== Bos taurus ACAD11 (Acyl-CoA dehydrogenase family member 11) [F1MNX2] ==

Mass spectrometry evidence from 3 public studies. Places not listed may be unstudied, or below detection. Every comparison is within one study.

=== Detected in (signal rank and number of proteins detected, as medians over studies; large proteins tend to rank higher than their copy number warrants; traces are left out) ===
* kidney: rank 580 of 5200 (1 study)
* MDBK cells: rank 1900 of 3100 (1 study)
* MDBK cells (Bos taurus with Caprine alphaherpesvirus 1): rank 1900 of 3100 (1 study)
* granulosa cells: rank 2900 of 4100 (1 study)